## Ubiquitin-like protein FUBI isoform X1 (ubim) in Salmo salar [B5DGJ7]

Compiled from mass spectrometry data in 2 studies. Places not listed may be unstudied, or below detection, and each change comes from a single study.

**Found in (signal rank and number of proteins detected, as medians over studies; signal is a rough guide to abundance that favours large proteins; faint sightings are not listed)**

  pituitary gland  no. 88 of 9400 (1 study)
  telencephalon  no. 440 of 9700 (1 study)
  optic tectum  no. 870 of 9400 (1 study)
  cerebellum  no. 1300 of 9300 (1 study)
  skin mucus  no. 410 of 860 (1 study)
  medulla oblongata  no. 1400 of 9100 (1 study)